**LOC_Os11g05410 (Purple acid phosphatase), Oryza sativa [A0A9K3Y6W8]**

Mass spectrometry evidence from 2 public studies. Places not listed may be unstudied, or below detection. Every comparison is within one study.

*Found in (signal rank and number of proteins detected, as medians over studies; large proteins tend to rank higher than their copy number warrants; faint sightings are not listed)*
seed	no. 650 of 6000 (1 study)
anther	no. 750 of 1700 (1 study)
leaf	no. 4300 of 7800 (1 study)

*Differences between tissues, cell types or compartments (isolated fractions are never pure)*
seed vs leaf [Oryza sativa]: 13x higher (n=3)